Title: csqR – HTH-type transcriptional repressor CsqR in Escherichia coli

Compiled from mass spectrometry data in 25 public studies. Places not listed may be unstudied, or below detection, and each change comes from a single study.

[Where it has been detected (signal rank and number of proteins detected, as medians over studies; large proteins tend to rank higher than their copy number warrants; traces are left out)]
- cultured cells: rank 1200 of 2200 (21 studies, middle half 1000 to 1300)
- biofilm: rank 1300 of 2400 (1 study)
- cultured cells (Escherichia coli with Escherichia virus T7): rank 1500 of 2700 (1 study)
- cultured cells (Escherichia coli with Escherichia phage hildybeyeler): rank 1600 of 2400 (1 study)

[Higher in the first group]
- 5x rnpA49 amplification vs rnpA49 parent, both at 40 C — Escherichia coli K-12 MG1655 cultures — 1.4x (n=2)
- glucose plus casamino acids vs glucose only, wild type — Escherichia coli BW25113 cells grown in M9 minimal medium — 1.6x (n=3)

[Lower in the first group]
- corramycin (0.125x MIC) vs DMSO — Escherichia coli ATCC 25922 cells grown in LB to early stationary phase — 1.6x (n=4)